# Pseudomonas aeruginosa PA0371 (Insulinase family protein) [Q9I6C3]

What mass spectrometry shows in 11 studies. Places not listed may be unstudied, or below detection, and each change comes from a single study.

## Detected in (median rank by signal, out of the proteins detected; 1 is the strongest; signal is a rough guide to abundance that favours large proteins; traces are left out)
cultured cells (Pseudomonas aeruginosa with Pseudomonas phage WCHPA-P1)	no. 940 of 3400 (1 study)
cultured cells (Pseudomonas aeruginosa with Pseudomonas phage phiKZ)	no. 1000 of 3000 (2 studies, 430 to 1600)
cultured cells	no. 1000 of 2800 (9 studies, middle half 750 to 1200)
intracellular in epithelial cells (Pseudomonas aeruginosa with Homo sapiens)	no. 1500 of 4200 (1 study)

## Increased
carbenicillin (4 h) vs untreated 4 h control [Pseudomonas aeruginosa clinical isolate LESB58 grown in cation-adjusted Mueller-Hinton broth]: 3.3-fold (n=4)